# TOM1L2 – Target of myb1 like 2 membrane trafficking protein in Bos taurus [E1BEE0]

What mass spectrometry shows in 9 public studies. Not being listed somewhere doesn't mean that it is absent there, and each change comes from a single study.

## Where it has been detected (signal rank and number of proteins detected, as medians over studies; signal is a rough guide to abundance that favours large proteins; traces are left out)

cerebral cortex: no. 290 of 1200 (1 study)
arcuate nucleus: no. 910 of 4300 (1 study)
vitreous humor: no. 570 of 1200 (1 study)
anterior pituitary: no. 1100 of 3800 (1 study)
kidney: no. 2100 of 5200 (1 study)
granulosa cells: no. 2000 of 4100 (1 study)
testis: no. 2500 of 4400 (1 study)
submandibular gland: no. 2100 of 3100 (1 study)

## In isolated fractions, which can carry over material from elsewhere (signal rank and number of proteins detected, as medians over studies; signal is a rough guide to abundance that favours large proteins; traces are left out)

vitreous humor, extracellular vesicles: no. 240 of 970 (1 study)
seminal plasma, extracellular vesicles: no. 370 of 1800 (1 study)